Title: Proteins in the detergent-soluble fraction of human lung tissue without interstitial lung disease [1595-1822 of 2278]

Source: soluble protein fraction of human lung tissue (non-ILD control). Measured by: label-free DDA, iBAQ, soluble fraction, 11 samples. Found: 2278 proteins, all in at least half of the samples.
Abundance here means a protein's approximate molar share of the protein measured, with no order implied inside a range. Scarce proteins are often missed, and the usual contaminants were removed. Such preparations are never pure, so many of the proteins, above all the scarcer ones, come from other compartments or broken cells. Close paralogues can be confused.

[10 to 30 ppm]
ABCE1 (ATP-binding cassette sub-family E member 1) [P61221]: known location: cytoplasm and mitochondrion; ACAA1 (3-ketoacyl-CoA thiolase, peroxisomal) [P09110]: known location: peroxisome; ACAD9 (Complex I assembly factor ACAD9, mitochondrial) [Q9H845]: known location: mitochondrion; ACADSB (Short/branched chain specific acyl-CoA dehydrogenase, mitochondrial) [P45954]: known location: mitochondrion; ACOX1 (Peroxisomal acyl-coenzyme A oxidase 1) [Q15067]: known location: peroxisome; ADA (Adenosine deaminase) [P00813]: known location: cell membrane and cell junction; ADSL (Adenylosuccinate lyase) [P30566]; AIP (AH receptor-interacting protein) [O00170]: known location: cytoplasm; AKR1C3 (Aldo-keto reductase family 1 member C3) [P42330]: known location: cytoplasm; ALDH16A1 (Aldehyde dehydrogenase family 16 member A1) [Q8IZ83]; ALDH3B1 (Aldehyde dehydrogenase family 3 member B1) [P43353]: known location: cell membrane; ALG2 (Alpha-1,3/1,6-mannosyltransferase ALG2) [Q9H553]: known location: endoplasmic reticulum; ANKFY1 (Rabankyrin-5) [Q9P2R3]: known location: cytoplasm and endosome membrane; ANP32E (Acidic leucine-rich nuclear phosphoprotein 32 family member E) [Q9BTT0]: known location: cytoplasm and nucleus; ANPEP (Aminopeptidase N) [P15144]: known location: cell membrane; AP3M1 (AP-3 complex subunit mu-1) [Q9Y2T2]: known location: Golgi and cytoplasmic vesicle membrane; APIP (Methylthioribulose-1-phosphate dehydratase) [Q96GX9]: known location: cytoplasm; APOM (Apolipoprotein M) [O95445]: known location: secreted; ARPC1A (Actin-related protein 2/3 complex subunit 1A) [Q92747]: known location: cytoplasm and cytoskeleton; ASPN (Asporin) [Q9BXN1]: known location: secreted and extracellular space; ATG3 (Ubiquitin-like-conjugating enzyme ATG3) [Q9NT62]: known location: cytoplasm; ATP6V1C1 (V-type proton ATPase subunit C 1) [P21283]: known location: cytoplasmic vesicle and secretory vesicle; BCLAF1 (Bcl-2-associated transcription factor 1) [Q9NYF8]: known location: cytoplasm and nucleus; BUB3 (Mitotic checkpoint protein BUB3) [O43684]: known location: nucleus and chromosome; C4B (Complement C4-B) [P0C0L5]: known location: secreted and synapse; C5 (Complement C5) [P01031]: known location: secreted and target cell membrane; C8A (Complement component C8 alpha chain) [P07357]: known location: secreted and target cell membrane; CADM1 (Cell adhesion molecule 1) [Q9BY67]: known location: cell membrane and synapse; CASP3 (Caspase-3) [P42574]: known location: cytoplasm; CCDC47 (PAT complex subunit CCDC47) [Q96A33]: known location: endoplasmic reticulum and rough endoplasmic reticulum membrane.
CD302 (CD302 antigen) [Q8IX05]: known location: membrane and cell projection; CD93 (Complement component C1q receptor) [Q9NPY3]: known location: cell membrane; CDK5 (Cyclin-dependent kinase 5) [Q00535]: known location: cytoplasm and nucleus; CDK5RAP3 (CDK5 regulatory subunit-associated protein 3) [Q96JB5]: known location: endoplasmic reticulum and cytoplasm; CELF2 (CUGBP Elav-like family member 2) [O95319]: known location: nucleus and cytoplasm; CERS2 (Ceramide synthase 2) [Q96G23]: known location: endoplasmic reticulum; CLEC14A (C-type lectin domain family 14 member A) [Q86T13]: known location: membrane; CLEC3B (Tetranectin) [P05452]: known location: secreted; CLIC6 (Chloride intracellular channel protein 6) [Q96NY7]: known location: cytoplasm and cell membrane; CMA1 (Chymase) [P23946]: known location: secreted and cytoplasmic granule; CNP (2',3'-cyclic-nucleotide 3'-phosphodiesterase) [P09543]: known location: membrane and melanosome; COASY (Bifunctional coenzyme A synthase) [Q13057]: known location: cytoplasm and mitochondrion; COL15A1 (Collagen alpha-1(XV) chain) [P39059]: known location: secreted and extracellular space; COLGALT1 (Procollagen galactosyltransferase 1) [Q8NBJ5]: known location: endoplasmic reticulum; COPS2 (COP9 signalosome complex subunit 2) [P61201]: known location: cytoplasm and nucleus; CPM (Carboxypeptidase M) [P14384]: known location: cell membrane; CPSF6 (Cleavage and polyadenylation specificity factor subunit 6) [Q16630]: known location: nucleus and nucleoplasm; CPT1A (Carnitine O-palmitoyltransferase 1, liver isoform) [P50416]: known location: mitochondrion; CRKL (Crk-like protein) [P46109]; CSDE1 (Cold shock domain-containing protein E1) [O75534]: known location: cytoplasm and stress granule; CSNK2B (Casein kinase II subunit beta) [P67870]: known location: nucleus; CYRIA (CYFIP-related Rac1 interactor A) [Q9H0Q0]: known location: membrane; DAG1 (Dystroglycan 1) [Q14118]: known location: secreted and extracellular space; DDI2 (Protein DDI1 homolog 2) [Q5TDH0]: known location: cytoplasm and cytosol; DDRGK1 (DDRGK domain-containing protein 1) [Q96HY6]: known location: endoplasmic reticulum; DDX6 (Probable ATP-dependent RNA helicase DDX6) [P26196]: known location: cytoplasm and p-body; DERA (Deoxyribose-phosphate aldolase) [Q9Y315]: known location: cytoplasm and cytoplasmic granule; DIAPH1 (Protein diaphanous homolog 1) [O60610]: known location: cell membrane and cell projection; DMBT1 (Scavenger receptor cysteine-rich domain-containing protein DMBT1) [Q9UGM3]: known location: secreted; DNAJA2 (DnaJ homolog subfamily A member 2) [O60884]: known location: membrane.
DNAJC5 (DnaJ homolog subfamily C member 5) [Q9H3Z4]: known location: cytoplasm and cytosol; DPP4 (Dipeptidyl peptidase 4) [P27487]: known location: secreted and cell membrane; DYSF (Dysferlin) [O75923]: known location: cell membrane and sarcolemma; EEA1 (Early endosome antigen 1) [Q15075]: known location: cytoplasm and early endosome membrane; EIF3D (Eukaryotic translation initiation factor 3 subunit D) [O15371]: known location: cytoplasm; EIF3M (Eukaryotic translation initiation factor 3 subunit M) [Q7L2H7]: known location: cytoplasm; EIF4G2 (Eukaryotic translation initiation factor 4 gamma 2) [P78344]; EIF5 (Eukaryotic translation initiation factor 5) [P55010]: known location: cytoplasm; EPX (Eosinophil peroxidase) [P11678]: known location: cytoplasmic granule; ESAM (Endothelial cell-selective adhesion molecule) [Q96AP7]: known location: cell junction and adherens junction; ESYT2 (Extended synaptotagmin-2) [A0FGR8]: known location: cell membrane and endoplasmic reticulum; EVPL (Envoplakin) [Q92817]: known location: cell junction and desmosome; F3 (Tissue factor) [P13726]: known location: membrane and secreted; FARP1 (FERM, ARHGEF and pleckstrin domain-containing protein 1) [Q9Y4F1]: known location: cell membrane and synapse; FARSB (Phenylalanine--tRNA ligase beta subunit) [Q9NSD9]: known location: cytoplasm; FBL (rRNA 2'-O-methyltransferase fibrillarin) [P22087]: known location: nucleus and nucleolus; FBN2 (Fibrillin-2) [P35556]: known location: secreted and extracellular space; FCN3 (Ficolin-3) [O75636]: known location: secreted; FECH (Ferrochelatase, mitochondrial) [P22830]: known location: mitochondrion; FKBP10 (Peptidyl-prolyl cis-trans isomerase FKBP10) [Q96AY3]: known location: endoplasmic reticulum; FKBP5 (Peptidyl-prolyl cis-trans isomerase FKBP5) [Q13451]: known location: cytoplasm and nucleus; FLNC (Filamin-C) [Q14315]: known location: cytoplasm and membrane; G3BP1 (Ras GTPase-activating protein-binding protein 1) [Q13283]: known location: cytoplasm and cytosol; GCDH (Glutaryl-CoA dehydrogenase, mitochondrial) [Q92947]: known location: mitochondrion; GGT5 (Glutathione hydrolase 5 proenzyme) [P36269]: known location: membrane; GIMAP7 (GTPase IMAP family member 7) [Q8NHV1]: known location: lipid droplet and cytoplasm; GIMAP8 (GTPase IMAP family member 8) [Q8ND71]: known location: endoplasmic reticulum and Golgi; GLA (Alpha-galactosidase A) [P06280]: known location: lysosome; GLG1 (Golgi apparatus protein 1) [Q92896]: known location: Golgi and cytoplasm; GMDS (GDP-mannose 4,6 dehydratase) [O60547].
GNA13 (Guanine nucleotide-binding protein subunit alpha-13) [Q14344]: known location: cell membrane and melanosome; GSPT1 (Eukaryotic peptide chain release factor GTP-binding subunit ERF3A) [P15170]; GUSB (Beta-glucuronidase) [P08236]: known location: lysosome; HAAO (3-hydroxyanthranilate 3,4-dioxygenase) [P46952]: known location: cytoplasm and cytosol; HCLS1 (Hematopoietic lineage cell-specific protein) [P14317]: known location: membrane and cytoplasm; HDAC1 (Histone deacetylase 1) [Q13547]: known location: nucleus; HIP1 (Huntingtin-interacting protein 1) [O00291]: known location: cytoplasm and nucleus; HLA-DPB1 (HLA class II histocompatibility antigen, DP beta 1 chain) [P04440]: known location: cell membrane and endoplasmic reticulum; HSPA2 (Heat shock-related 70 kDa protein 2) [P54652]: known location: cytoplasm and cytoskeleton; HVCN1 (Voltage-gated hydrogen channel 1) [Q96D96]: known location: cell membrane and apical cell membrane; IFIT1 (Antiviral innate immune response effector IFIT1) [P09914]: known location: cytoplasm; ITGA5 (Integrin alpha-5) [P08648]: known location: cell membrane and cell junction; JAM2 (Junctional adhesion molecule B) [P57087]: known location: cell membrane and cell junction; KPNA5 (Importin subunit alpha-6) [O15131]: known location: cytoplasm; LEMD2 (LEM domain-containing protein 2) [Q8NC56]: known location: nucleus and cytoplasm; LETM1 (Mitochondrial proton/calcium exchanger protein) [O95202]: known location: mitochondrion; LGALS9 (Galectin-9) [O00182]: known location: cytoplasm and nucleus; LNPK (Endoplasmic reticulum junction formation protein lunapark) [Q9C0E8]: known location: endoplasmic reticulum; LRRC47 (Leucine-rich repeat-containing protein 47) [Q8N1G4]; LSAMP (Limbic system-associated membrane protein) [Q13449]: known location: cell membrane; LSM2 (U6 snRNA-associated Sm-like protein LSm2) [Q9Y333]: known location: nucleus; LUC7L2 (Putative RNA-binding protein Luc7-like 2) [Q9Y383]: known location: nucleus and nucleoplasm; LZTFL1 (Leucine zipper transcription factor-like protein 1) [Q9NQ48]: known location: cytoplasm; MAP1S (Microtubule-associated protein 1S) [Q66K74]: known location: nucleus and cytoplasm; MAP2K1 (Dual specificity mitogen-activated protein kinase kinase 1) [Q02750]: known location: cytoplasm and cytoskeleton; MAP2K2 (Dual specificity mitogen-activated protein kinase kinase 2) [P36507]: known location: cytoplasm and membrane; MARCKSL1 (MARCKS-related protein) [P49006]: known location: cytoplasm and cytoskeleton; MARS1 (Methionine--tRNA ligase, cytoplasmic) [P56192]: known location: cytoplasm and cytosol; MCCC2 (Methylcrotonoyl-CoA carboxylase beta chain, mitochondrial) [Q9HCC0]: known location: mitochondrion; MECP2 (Methyl-CpG-binding protein 2) [P51608]: known location: nucleus.
MESD (LRP chaperone MESD) [Q14696]: known location: endoplasmic reticulum; MPC2 (Mitochondrial pyruvate carrier 2) [O95563]: known location: mitochondrion; MPI (Mannose-6-phosphate isomerase) [P34949]: known location: cytoplasm; MPRIP (Myosin phosphatase Rho-interacting protein) [Q6WCQ1]: known location: cytoplasm and cytoskeleton; MRC2 (C-type mannose receptor 2) [Q9UBG0]: known location: membrane; MUC1 (Mucin-1) [P15941]: known location: apical cell membrane and secreted; MX1 (Interferon-induced GTP-binding protein Mx1) [P20591]: known location: cytoplasm and endoplasmic reticulum; MYO6 (Unconventional myosin-VI) [Q9UM54]: known location: Golgi and nucleus; NAE1 (NEDD8-activating enzyme E1 regulatory subunit) [Q13564]: known location: cell membrane; NASP (Nuclear autoantigenic sperm protein) [P49321]: known location: cytoplasm and nucleus; NCF1B (Putative neutrophil cytosol factor 1B) [A6NI72]: known location: cytoplasm; NCF4 (Neutrophil cytosol factor 4) [Q15080]: known location: cytoplasm and cytosol; NCLN (BOS complex subunit NCLN) [Q969V3]: known location: endoplasmic reticulum; NECAP2 (Adaptin ear-binding coat-associated protein 2) [Q9NVZ3]: known location: cytoplasmic vesicle and clathrin-coated vesicle membrane; NHERF2 (Na(+)/H(+) exchange regulatory cofactor NHE-RF2) [Q15599]: known location: endomembrane system and nucleus; NHLRC2 (NHL repeat-containing protein 2) [Q8NBF2]: known location: cytoplasm and cytosol; NIBAN1 (Protein Niban 1) [Q9BZQ8]: known location: cytoplasm and membrane; NOP58 (Nucleolar protein 58) [Q9Y2X3]: known location: nucleus and nucleolus; NRP1 (Neuropilin-1) [O14786]: known location: secreted and mitochondrion; NT5DC1 (5'-nucleotidase domain-containing protein 1) [Q5TFE4]; OAS2 (2'-5'-oligoadenylate synthase 2) [P29728]: known location: cytoplasm and perinuclear region; OXCT1 (Succinyl-CoA:3-ketoacid coenzyme A transferase 1, mitochondrial) [P55809]: known location: mitochondrion; PAXIP1 (PAX-interacting protein 1) [Q6ZW49]: known location: nucleus and chromosome; PDCD10 (Programmed cell death protein 10) [Q9BUL8]: known location: cytoplasm and Golgi; PDCD4 (Programmed cell death protein 4) [Q53EL6]: known location: nucleus and cytoplasm; PDLIM5 (PDZ and LIM domain protein 5) [Q96HC4]: known location: postsynaptic density and presynapse; PFKM (ATP-dependent 6-phosphofructokinase, muscle type) [P08237]: known location: cytoplasm; PGLYRP2 (N-acetylmuramoyl-L-alanine amidase) [Q96PD5]: known location: secreted and membrane; PHYHD1 (Phytanoyl-CoA dioxygenase domain-containing protein 1) [Q5SRE7]; PIP4K2B (Phosphatidylinositol 5-phosphate 4-kinase type-2 beta) [P78356]: known location: endoplasmic reticulum and cell membrane.
PLCD1 (1-phosphatidylinositol 4,5-bisphosphate phosphodiesterase delta-1) [P51178]; PLEKHO2 (Pleckstrin homology domain-containing family O member 2) [Q8TD55]; PLVAP (Plasmalemma vesicle-associated protein) [Q9BX97]: known location: cell membrane and membrane; PLXDC2 (Plexin domain-containing protein 2) [Q6UX71]: known location: membrane; PNPO (Pyridoxine-5'-phosphate oxidase) [Q9NVS9]; POLR2E (DNA-directed RNA polymerases I, II, and III subunit RPABC1) [P19388]: known location: nucleus and nucleolus; PPCS (Phosphopantothenate--cysteine ligase) [Q9HAB8]; PPFIBP1 (Liprin-beta-1) [Q86W92]: known location: cytoplasm and cell cortex; PPP1R12A (Protein phosphatase 1 regulatory subunit 12A) [O14974]: known location: cytoplasm and cytoskeleton; PRKAG1 (5'-AMP-activated protein kinase subunit gamma-1) [P54619]; PRKCA (Protein kinase C alpha type) [P17252]: known location: cytoplasm and cell membrane; PRRC1 (Protein PRRC1) [Q96M27]: known location: Golgi and cytoplasm; PRXL2A (Peroxiredoxin-like 2A) [Q9BRX8]: known location: cytoplasm and secreted; PSMC4 (26S proteasome regulatory subunit 6B) [P43686]: known location: cytoplasm and nucleus; PSMD4 (26S proteasome non-ATPase regulatory subunit 4) [P55036]; PTPN1 (Tyrosine-protein phosphatase non-receptor type 1) [P18031]: known location: endoplasmic reticulum; PTX3 (Pentraxin-related protein PTX3) [P26022]: known location: secreted; PURB (Transcriptional regulator protein Pur-beta) [Q96QR8]: known location: nucleus; RAB12 (Ras-related protein Rab-12) [Q6IQ22]: known location: recycling endosome membrane and lysosome; RAB27B (Ras-related protein Rab-27B) [O00194]: known location: membrane and late endosome; RAB31 (Ras-related protein Rab-31) [Q13636]: known location: Golgi and early endosome; RAB3D (Ras-related protein Rab-3D) [O95716]: known location: cell membrane; RABL6 (Rab-like protein 6) [Q3YEC7]: known location: cytoplasm and nucleus; RANGAP1 (Ran GTPase-activating protein 1) [P46060]: known location: cytoplasm and nucleus; RBBP9 (Serine hydrolase RBBP9) [O75884]; RBP4 (Retinol-binding protein 4) [P02753]: known location: secreted; RCC1 (Regulator of chromosome condensation) [P18754]: known location: nucleus and chromosome; RCC2 (Protein RCC2) [Q9P258]: known location: nucleus and nucleolus; RPIA (Ribose-5-phosphate isomerase) [P49247]; RPL23A (Large ribosomal subunit protein uL23) [P62750]: known location: cytoplasm and nucleus.
RRAS2 (Ras-related protein R-Ras2) [P62070]: known location: cell membrane and Golgi; SCFD1 (Sec1 family domain-containing protein 1) [Q8WVM8]: known location: cytoplasm and endoplasmic reticulum; SCGB1A1 (Uteroglobin) [P11684]: known location: secreted; SCRN1 (Secernin-1) [Q12765]: known location: cytoplasm; SCRN2 (Secernin-2) [Q96FV2]; SEPHS1 (Selenide, water dikinase 1) [P49903]: known location: cell membrane and nucleus; SGTA (Small glutamine-rich tetratricopeptide repeat-containing protein alpha) [O43765]: known location: cytoplasm and nucleus; SHMT2 (Serine hydroxymethyltransferase, mitochondrial) [P34897]: known location: mitochondrion and cytoplasm; SIAE (Sialate O-acetylesterase) [Q9HAT2]: known location: lysosome and cytoplasm; SLC16A3 (Monocarboxylate transporter 4) [O15427]: known location: cell membrane and basolateral cell membrane; SLC25A20 (Mitochondrial carnitine/acylcarnitine carrier protein) [O43772]: known location: mitochondrion; SLC35F6 (Solute carrier family 35 member F6) [Q8N357]: known location: mitochondrion and lysosome; SLC44A2 (Choline transporter-like protein 2) [Q8IWA5]: known location: cell membrane and mitochondrion; SLK (STE20-like serine/threonine-protein kinase) [Q9H2G2]: known location: cytoplasm; SMC1A (Structural maintenance of chromosomes protein 1A) [Q14683]: known location: nucleus and chromosome; SNRPA (U1 small nuclear ribonucleoprotein A) [P09012]: known location: nucleus; SNRPA1 (U2 small nuclear ribonucleoprotein A') [P09661]: known location: nucleus; SORBS3 (Vinexin) [O60504]: known location: cell junction and cytoplasm; SORT1 (Sortilin) [Q99523]: known location: Golgi and endosome membrane; SP100 (Nuclear autoantigen Sp-100) [P23497]: known location: nucleus and pml body; SPARC (SPARC) [P09486]: known location: secreted and extracellular space; SRP54 (Signal recognition particle subunit SRP54) [P61011]: known location: nucleus and cytoplasm; SRP68 (Signal recognition particle subunit SRP68) [Q9UHB9]: known location: cytoplasm and nucleus; SRSF4 (Serine/arginine-rich splicing factor 4) [Q08170]: known location: nucleus; SSH3 (Protein phosphatase Slingshot homolog 3) [Q8TE77]: known location: cytoplasm and cytoskeleton; STX3 (Syntaxin-3) [Q13277]: known location: apical cell membrane and nucleus; STX4 (Syntaxin-4) [Q12846]: known location: cell membrane and cell projection; SULT1A4 (Sulfotransferase 1A4) [P0DMN0]: known location: cytoplasm; SUMF2 (Inactive C-alpha-formylglycine-generating enzyme 2) [Q8NBJ7]: known location: endoplasmic reticulum; SWAP70 (Switch-associated protein 70) [Q9UH65]: known location: cytoplasm and cell membrane.
TAP2 (Antigen peptide transporter 2) [Q03519]: known location: endoplasmic reticulum; TCIRG1 (V-type proton ATPase 116 kDa subunit a 3) [Q13488]: known location: membrane; THBD (Thrombomodulin) [P07204]: known location: membrane; TINAGL1 (Tubulointerstitial nephritis antigen-like) [Q9GZM7]: known location: secreted; TMEM245 (Transmembrane protein 245) [Q9H330]: known location: membrane; TPP2 (Tripeptidyl-peptidase 2) [P29144]: known location: cytoplasm and nucleus; TSPAN15 (Tetraspanin-15) [O95858]: known location: cell membrane and late endosome membrane; TXNRD2 (Thioredoxin reductase 2, mitochondrial) [Q9NNW7]: known location: mitochondrion; UBA5 (Ubiquitin-like modifier-activating enzyme 5) [Q9GZZ9]: known location: cytoplasm and nucleus; UBA6 (Ubiquitin-like modifier-activating enzyme 6) [A0AVT1]; UBA7 (Ubiquitin-like modifier-activating enzyme 7) [P41226]: known location: cytoplasm and nucleus; UBE2Z (Ubiquitin-conjugating enzyme E2 Z) [Q9H832]: known location: cytoplasm and nucleus; UBLCP1 (Ubiquitin-like domain-containing CTD phosphatase 1) [Q8WVY7]: known location: nucleus; UCHL5 (Ubiquitin carboxyl-terminal hydrolase isozyme L5) [Q9Y5K5]: known location: cytoplasm and nucleus; UFL1 (E3 UFM1-protein ligase 1) [O94874]: known location: endoplasmic reticulum and cytoplasm; VCAN (Versican core protein) [P13611]: known location: secreted and extracellular space; VWA1 (von Willebrand factor A domain-containing protein 1) [Q6PCB0]: known location: secreted and extracellular space; YKT6 (Synaptobrevin homolog YKT6) [O15498]: known location: cytoplasm and cytosol.